== Effect of combined fur and ryhB deletion on the anaerobic proteome of uropathogenic Escherichia coli CFT073 ==

The CFT073 double mutant lacks both Fur, the iron-responsive repressor of iron-uptake genes, and RyhB, the Fur-repressed small RNA that lowers iron-containing proteins during iron starvation. Comparing it with the wild type during anaerobic growth in iron-sufficient glucose minimal medium shows the derepression of the Fur regulon without the RyhB-mediated part of the response.

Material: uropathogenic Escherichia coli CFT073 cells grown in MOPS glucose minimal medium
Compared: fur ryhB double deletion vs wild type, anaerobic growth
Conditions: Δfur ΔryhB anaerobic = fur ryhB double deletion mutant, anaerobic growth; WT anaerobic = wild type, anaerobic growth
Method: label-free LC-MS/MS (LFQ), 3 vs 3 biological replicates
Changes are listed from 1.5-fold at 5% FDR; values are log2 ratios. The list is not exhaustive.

Of 2637 proteins tested, 142 were higher and 116 lower in “Δfur ΔryhB anaerobic” than in “WT anaerobic”.

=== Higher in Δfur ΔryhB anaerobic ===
iroB, Enterobactin C-glucosyltransferase; +12.9, 3/3 agree
chuT, Putative Periplasmic binding protein; +12.6, 3/3 agree
chuW, Putative oxygen independent coproporphyrinogen III oxidase; +12.2, 3/3 agree
c2482, Putative outer membrane receptor for iron compound or colicin; +11.9, 3/3 agree
chuA, Outer membrane heme/hemoglobin receptor; +11.5, 3/3 agree
iucB, IucB protein; +11.3, 3/3 agree
mchC, MchC protein; +10.8, 3/3 agree
fes, Iron(III) enterobactin esterase; +10.8, 3/3 agree
chuY, NAD(P)-binding domain-containing protein; +9.7, 3/3 agree
entH, Proofreading thioesterase EntH; +9.3, 3/3 agree
entF, Enterobactin synthase component F; +8.8, 3/3 agree
entB, Enterobactin synthase component B; +8.6, 3/3 agree
fepA, Ferrienterobactin receptor; +8.4, 3/3 agree
iucC, IucC protein; +8.4, 3/3 agree
iucA, IucA protein; +8.3, 3/3 agree
chuX, Heme utilization cystosolic carrier protein HutX; +8.3, 3/3 agree
nrdE, Ribonucleoside-diphosphate reductase; +7.9, 3/3 agree
c3610, Putative receptor; +7.8, 3/3 agree
entC, Isochorismate synthase EntC; +7.6, 3/3 agree
c5174, Putative iron-regulated outer membrane virulence protein; +7.6, 3/3 agree
c2423, Putataive AraC type regulator; +7.5, 3/3 agree
hmuV, Hemin import ATP-binding protein HmuV; +7.5, 3/3 agree
entE, Enterobactin synthase component E; +7.4, 3/3 agree
entA, 2,3-dihydro-2,3-dihydroxybenzoate dehydrogenase; +7.4, 3/3 agree
yddA, Inner membrane ABC transporter ATP-binding protein YddA; +7.3, 3/3 agree
iucD, IucD protein; +7.0, 3/3 agree
mchD, RTX toxin-activating lysine-acyltransferase; +6.6, 3/3 agree
iroE, Apo-salmochelin esterase; +6.6, 3/3 agree
yddB, TonB-dependent receptor plug domain-containing protein; +6.5, 3/3 agree
iroD, Iron(III) salmochelin esterase; +6.4, 3/3 agree
mchE, Microcin H47 secretion protein; +6.2, 3/3 agree
mchF, Probable microcin H47 secretion ATP-binding protein; +6.0, 3/3 agree
iutA, Ferric aerobactin receptor; +5.9, 3/3 agree
c1220, Phospho-2-dehydro-3-deoxyheptonate aldolase; +5.9, 3/3 agree
prpC, 2-methylcitrate synthase; +5.8, 3/3 agree
sitB, SitB protein; +5.5, 3/3 agree
pqqL, Probable zinc protease pqqL; +5.5, 3/3 agree
iroC, ATP binding cassette (ABC) transporter homolog; +5.4, 3/3 agree
fhuC, Iron(3+)-hydroxamate import ATP-binding protein FhuC; +5.4, 3/3 agree
chuS, Putative heme/hemoglobin transport protein; +5.0, 3/3 agree
c3774, Ferric enterobactin transport ATP-binding protein fepC; +5.0, 3/3 agree
feoC, Probable [Fe-S]-dependent transcriptional repressor; +4.7, 3/3 agree
ybdZ, Enterobactin biosynthesis protein YbdZ; +4.6, 3/3 agree
exbD, Biopolymer transport protein ExbD; +4.6, 3/3 agree
tonB, Protein TonB; +4.6, 3/3 agree
fepB, Ferric enterobactin-binding periplasmic protein FepB; +4.5, 3/3 agree
sitA, SitA protein; +4.4, 3/3 agree
nrdF, Ribonucleoside-diphosphate reductase 2 subunit beta; +4.3, 3/3 agree
feoA, Fe(2+) transport protein A; +4.2, 3/3 agree
feoB, Fe(2+) transporter FeoB; +4.1, 3/3 agree
efeO, Iron uptake system component EfeO; +3.9, 3/3 agree
fepE, Ferric enterobactin transport protein FepE; +3.7, 3/3 agree
c1761, Acriflavine resistance protein A; +3.6, 3/3 agree
yojI, ABC transporter ATP-binding/permease protein YojI; +3.6, 3/3 agree
yidQ, Uncharacterized protein YidQ; +3.6, 2/2 agree
mdtC, Multidrug resistance protein MdtC; +3.4, 3/3 agree
gpmA, 2,3-bisphosphoglycerate-dependent phosphoglycerate mutase; +3.4, 3/3 agree
appC, Cytochrome bd-II ubiquinol oxidase subunit 1; +3.3, 2/2 agree
efeB, Deferrochelatase; +3.3, 3/3 agree
yqjH, NADPH-dependent ferric-chelate reductase; +3.3, 3/3 agree
c2419, Putative anthranilate synthase; +3.2, 3/3 agree
c3770, MurR/RpiR family transcriptional regulator; +3.2, 3/3 agree
fhuA, Ferrichrome outer membrane transporter/phage receptor; +3.1, 3/3 agree
rpiB, Ribose-5-phosphate isomerase B; +3.0, 3/3 agree
yncE, Uncharacterized protein YncE; +2.9, 3/3 agree
c3771, Putative iron compound-binding protein of ABC transporter family; +2.8, 3/3 agree
ynhC, SufD protein; +2.5, 3/3 agree
exbB, Biopolymer transport protein ExbB; +2.4, 3/3 agree
iroN, Siderophore receptor IroN; +2.4, 3/3 agree
c2469, Putative polyketide synthase; +2.4, 3/3 agree
ynhD, Probable ATP-dependent transporter sufC; +2.3, 3/3 agree
yhdZ, Hypothetical amino-acid ABC transporter ATP-binding protein yhdZ; +2.3, 3/3 agree
c2470, Putative peptide/polyketide synthase; +2.1, 3/3 agree
mdtA, Multidrug resistance protein MdtA; +2.1, 3/3 agree
mdtB, Multidrug resistance protein MdtB; +2.1, 3/3 agree
c2457, Putative amidase; +2.0, 3/3 agree
c2460, Putative polyketide synthase; +2.0, 3/3 agree
baeS, histidine kinase; +1.9, 3/3 agree
ykgG, LUD domain-containing protein; +1.9, 3/3 agree
acrD, Probable aminoglycoside efflux pump; +1.9, 3/3 agree
flu, Antigen 43; +1.8, 3/3 agree
c1234, Uncharacterized protein; +1.8, 3/3 agree
c2464, 3-sulfinopropanoyl-CoA desulfinase; +1.7, 3/3 agree
ykgF, Uncharacterized electron transport protein YkgF; +1.7, 3/3 agree
zntA, P-type Zn(2+) transporter; +1.6, 3/3 agree
yggG, Putative metalloprotease yggG; +1.6, 3/3 agree
c1273, Antigen 43; +1.6, 3/3 agree
yqjI, Transcriptional regulator YqjI; +1.6, 3/3 agree
c1536, Putative recombination protein Bet of prophage; +1.5, 3/3 agree
bfr, Bacterioferritin; +1.5, 3/3 agree
c1760, Putative transcriptional repressor; +1.5, 3/3 agree
adhP, alcohol dehydrogenase; +1.5, 3/3 agree
aceB, Malate synthase A; +1.5, 3/3 agree
sufB, Iron-sulfur cluster assembly protein SufB; +1.5, 3/3 agree
sufC, Probable ATP-dependent transporter SufC; +1.4, 3/3 agree
c2468, Putative polyketide synthase; +1.4, 3/3 agree
c1576, DNA packaging protein from phage origin; +1.3, 3/3 agree
sufD, Iron-sulfur cluster assembly protein SufD; +1.3, 3/3 agree
glnK, Nitrogen regulatory protein GlnK; +1.3, 3/3 agree
c2484, ParB-like N-terminal domain-containing protein; +1.2, 3/3 agree
rcnR, Transcriptional repressor RcnR; +1.2, 3/3 agree
sufS, Cysteine desulfurase; +1.2, 3/3 agree
ybiX, PKHD-type hydroxylase YbiX; +1.2, 3/3 agree
c1583, Putative tail component of prophage; +1.1, 3/3 agree
tdcE, Formate acetyltransferase; +1.1, 3/3 agree
c1275, Aec69; +1.1, 3/3 agree
citX, Apo-citrate lyase phosphoribosyl-dephospho-CoA transferase; +1.1, 3/3 agree
psuG, Pseudouridine-5'-phosphate glycosidase; +1.1, 3/3 agree
sodA, Superoxide dismutase [Mn]; +1.1, 3/3 agree
c4223, DNA 3'-5' helicase; +1.0, 3/3 agree
c2411, DNA-binding protein; +1.0, 3/3 agree
katG, Catalase-peroxidase; +1.0, 3/3 agree
aceA, Isocitrate lyase; +1.0, 3/3 agree
ynhG, Probable L,D-transpeptidase YnhG; +1.0, 3/3 agree
ais, Lipopolysaccharide core heptose(II)-phosphate phosphatase; +0.9, 3/3 agree
c4537, Putative conserved protein; +0.9, 3/3 agree
malM, Maltose operon periplasmic protein; +0.9, 3/3 agree
yeaH, UPF0229 protein YeaH; +0.9, 3/3 agree
eptB, Kdo(2)-lipid A phosphoethanolamine 7''-transferase; +0.9, 3/3 agree
yfdQ, Uncharacterized protein YfdQ; +0.9, 3/3 agree
osmY, Osmotically-inducible protein Y; +0.9, 3/3 agree
c2524, Uncharacterized protein; +0.8, 3/3 agree
yeaG, Serine/threonine kinase YeaG; +0.8, 3/3 agree
fucO, Lactaldehyde reductase; +0.8, 3/3 agree
arnA, Bifunctional polymyxin resistance protein ArnA; +0.8, 3/3 agree
moaB, Molybdenum cofactor biosynthesis protein B; +0.8, 3/3 agree
potG, Putrescine transport ATP-binding protein PotG; +0.8, 3/3 agree
ygiW, Protein YgiW; +0.7, 3/3 agree
yiiS, Uncharacterized protein; +0.7, 3/3 agree
sodB, Superoxide dismutase [Fe]; +0.7, 3/3 agree
c2450, Colibactin self-protection protein ClbS; +0.7, 3/3 agree
yhfW, Uncharacterized protein YhfW; +0.7, 3/3 agree
mdtE, Multidrug resistance protein MdtE; +0.7, 3/3 agree
gadA, Glutamate decarboxylase alpha; +0.6, 3/3 agree
ycjF, UPF0283 membrane protein YcjF; +0.6, 3/3 agree
nanE, Putative N-acetylmannosamine-6-phosphate 2-epimerase; +0.6, 3/3 agree
pspE, Thiosulfate sulfurtransferase PspE; +0.6, 3/3 agree
aphA, Class B acid phosphatase; +0.6, 3/3 agree
btuF, Vitamin B12-binding protein; +0.6, 3/3 agree
yhiI, Uncharacterized protein YhiI; +0.6, 3/3 agree
c2393, Uncharacterized protein; +0.6, 3/3 agree
patD, Gamma-aminobutyraldehyde dehydrogenase; +0.6, 3/3 agree

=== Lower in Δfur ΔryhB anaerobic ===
fur, Ferric uptake regulation protein; -11.5, 3/3 agree
zraP, Signaling pathway modulator ZraP; -8.3, 3/3 agree
hydH, Sensor histidine kinase ZraS; -5.2, 3/3 agree
yodA, ZinT domain-containing protein; -4.9, 3/3 agree
manZ, PTS system mannose-specific EIID component; -3.5, 3/3 agree
yqfB, N(4)-acetylcytidine amidohydrolase; -3.0, 3/3 agree
ytfJ, Uncharacterized protein YtfJ; -2.8, 3/3 agree
fadL, Long-chain fatty acid transport protein; -2.8, 3/3 agree
fbaB, Fructose-bisphosphate aldolase class 1; -2.8, 3/3 agree
hycG, Formate hydrogenlyase subunit 7; -2.7, 3/3 agree
hydG, Transcriptional Regulatory protein zraR; -2.7, 3/3 agree
yggX, Probable Fe(2+)-trafficking protein; -2.6, 3/3 agree
hydN, Electron transport protein HydN; -2.6, 3/3 agree
cspI, Cold shock-like protein CspI; -2.5, 3/3 agree
ppiA, Peptidyl-prolyl cis-trans isomerase A; -2.3, 3/3 agree
tcyP, L-cystine transporter TcyP; -2.3, 3/3 agree
dps, DNA protection during starvation protein; -2.3, 3/3 agree
manY, PTS system mannose-specific EIIC component; -2.2, 3/3 agree
pitA, Low-affinity inorganic phosphate transporter PitA; -2.2, 3/3 agree
ydjN, Hypothetical symporter ydjN; -2.2, 3/3 agree
ompW, Outer membrane protein W; -2.1, 3/3 agree
yggB, Small-conductance mechanosensitive channel; -2.0, 3/3 agree
c1843, Glyceraldehyde-3-phosphate dehydrogenase; -2.0, 3/3 agree
ftnA, Bacterial non-heme ferritin; -2.0, 3/3 agree
cysW, Sulfate transport system permease protein CysW; -2.0, 3/3 agree
hycA, Formate hydrogenlyase regulatory protein HycA; -2.0, 3/3 agree
pliG, Inhibitor of g-type lysozyme; -1.9, 3/3 agree
cspB, Cold shock-like protein cspB; -1.9, 3/3 agree
borD, Prophage lipoprotein Bor homolog; -1.8, 3/3 agree
yfaZ, Uncharacterized protein; -1.7, 3/3 agree
ygcY, Glucarate dehydratase related protein; -1.6, 3/3 agree
ydhA, C-type lysozyme inhibitor domain-containing protein; -1.6, 3/3 agree
btuB, Vitamin B12 transporter BtuB; -1.6, 3/3 agree
hybE, Hydrogenase-2 operon protein HybE; -1.6, 3/3 agree
metR, HTH-type transcriptional regulator MetR; -1.6, 3/3 agree
prmB, Ribosomal protein uL3 glutamine methyltransferase; -1.6, 3/3 agree
c1204, Lipoprotein; -1.5, 3/3 agree
nupC, Nucleoside permease NupC; -1.5, 3/3 agree
c2158, Sulfurtransferase; -1.5, 3/3 agree
c0290, HsdR; -1.4, 3/3 agree
yheT, AB hydrolase-1 domain-containing protein; -1.4, 3/3 agree
cpxP, Periplasmic protein CpxP; -1.4, 3/3 agree
sdaA, L-serine dehydratase 1; -1.4, 3/3 agree
c4514, KAP NTPase domain-containing protein; -1.3, 3/3 agree
dapB, 4-hydroxy-tetrahydrodipicolinate reductase; -1.3, 3/3 agree
cysZ, Sulfate transporter CysZ; -1.3, 3/3 agree
narY, Respiratory nitrate reductase 2 beta chain; -1.3, 3/3 agree
dsbA, Thiol:disulfide interchange protein DsbA; -1.2, 3/3 agree
sbp, Sulfate-binding protein; -1.2, 3/3 agree
yhhX, Uncharacterized oxidoreductase YhhX; -1.2, 3/3 agree
cyaY, Iron-sulfur cluster assembly protein CyaY; -1.2, 3/3 agree
ygiC, Putative acid--amine ligase YgiC; -1.2, 3/3 agree
c5423, Putative restriction modification enzyme S subunit; -1.2, 3/3 agree
cpoB, Cell division coordinator CpoB; -1.2, 3/3 agree
yebE, Inner membrane protein yebE; -1.2, 3/3 agree
yafK, Putative L,D-transpeptidase YafK; -1.1, 3/3 agree
cysK, Cysteine synthase A; -1.1, 3/3 agree
narZ, nitrate reductase (quinone); -1.1, 3/3 agree
metAS, Homoserine O-succinyltransferase; -1.0, 3/3 agree
cysJ, Sulfite reductase [NADPH] flavoprotein alpha-component; -1.0, 3/3 agree
lrhA, Probable HTH-type transcriptional regulator LrhA; -1.0, 3/3 agree
tam, Trans-aconitate 2-methyltransferase; -1.0, 3/3 agree
htpX, Protease HtpX; -1.0, 3/3 agree
fabA, 3-hydroxydecanoyl-[acyl-carrier-protein] dehydratase; -1.0, 3/3 agree
oppB, Oligopeptide transport system permease protein OppB; -1.0, 3/3 agree
yjgK, Protein yjgK; -1.0, 3/3 agree
bamE, Outer membrane protein assembly factor BamE; -1.0, 3/3 agree
yheS, Probable ATP-binding protein YheS; -1.0, 3/3 agree
ldcA, Murein tetrapeptide carboxypeptidase; -0.9, 3/3 agree
glnP, Glutamine transport system permease protein GlnP; -0.9, 3/3 agree
kpsC, KpsC protein; -0.9, 3/3 agree
c1544, DUF1828 domain-containing protein; -0.9, 3/3 agree
yjiL, Uncharacterized protein YjiL; -0.9, 3/3 agree
ompF, Outer membrane protein F; -0.9, 3/3 agree
yiaD, Probable lipoprotein YiaD; -0.9, 3/3 agree
metF, 5,10-methylenetetrahydrofolate reductase; -0.9, 3/3 agree
gsiB, Glutathione-binding protein GsiB; -0.9, 3/3 agree
ghxP, Guanine/hypoxanthine permease GhxP; -0.9, 3/3 agree
ompA, Outer membrane protein A; -0.9, 3/3 agree
ybbA, Uncharacterized ABC transporter ATP-binding protein YbbA; -0.8, 3/3 agree
rdgB, dITP/XTP pyrophosphatase; -0.8, 3/3 agree
fis, DNA-binding protein Fis; -0.8, 3/3 agree
psd, Phosphatidylserine decarboxylase proenzyme; -0.8, 3/3 agree
hypD, Hydrogenase maturation factor HypD; -0.8, 3/3 agree
tcyJ, L-cystine-binding protein TcyJ; -0.8, 3/3 agree
yiaF, Uncharacterized protein YiaF; -0.8, 3/3 agree
livM, High-affinity branched-chain amino acid transport system permease protein LivM; -0.8, 3/3 agree
pstB, Phosphate import ATP-binding protein PstB; -0.8, 3/3 agree
yacK, Multicopper oxidase CueO; -0.7, 3/3 agree
yciW, Uncharacterized protein YciW; -0.7, 3/3 agree
mog, Molybdopterin adenylyltransferase; -0.7, 3/3 agree
copA, Copper-exporting P-type ATPase; -0.7, 3/3 agree
tamA, Translocation and assembly module subunit TamA; -0.7, 3/3 agree
yibL, Uncharacterized protein YibL; -0.7, 3/3 agree
tpiA, Triosephosphate isomerase; -0.7, 3/3 agree
ybdL, Hypothetical aminotransferase ybdL; -0.7, 3/3 agree
ftsL, Cell division protein FtsL; -0.7, 3/3 agree
metB, Cystathionine gamma-synthase; -0.7, 3/3 agree
mrdB, Peptidoglycan glycosyltransferase MrdB; -0.7, 3/3 agree
cysN, Sulfate adenylyltransferase subunit 1; -0.7, 3/3 agree
yajC, Sec translocon accessory complex subunit YajC; -0.7, 3/3 agree
nlpI, Lipoprotein NlpI; -0.7, 3/3 agree
ynjE, Thiosulfate sulfurtransferase YnjE; -0.6, 3/3 agree
gltL, Glutamate/aspartate transport ATP-binding protein gltL; -0.6, 3/3 agree
tolB, Tol-Pal system protein TolB; -0.6, 3/3 agree
accB, Biotin carboxyl carrier protein of acetyl-CoA carboxylase; -0.6, 3/3 agree
glnS, Glutamine--tRNA ligase; -0.6, 3/3 agree
oppC, Oligopeptide transport system permease protein OppC; -0.6, 3/3 agree
slyB, Outer membrane lipoprotein SlyB; -0.6, 3/3 agree
malP, Maltodextrin phosphorylase; -0.6, 3/3 agree
cysA, Sulfate/thiosulfate import ATP-binding protein CysA; -0.6, 3/3 agree
cycA, D-serine/D-alanine/glycine transporter; -0.6, 3/3 agree
cspE, Cold shock-like protein CspE; -0.6, 3/3 agree
uxaC, Uronate isomerase; -0.6, 3/3 agree
yniB, Uncharacterized protein YniB; -0.6, 3/3 agree
yfhG, Alpha helix protein; -0.6, 3/3 agree

Siderophore and heme uptake systems again dominate the increases, including enterobactin, salmochelin and aerobactin synthesis and the Chu heme transport proteins, together with TonB, which energizes their outer-membrane receptors. Zinc-related proteins fall sharply: ZraP, the ZraS/ZraR two-component system and the zinc-binding protein YodA. Ferritin (FtnA) and Dps, which store or sequester iron, are also lower. Folds in the hundreds or thousands reflect proteins near the detection limit in the wild type.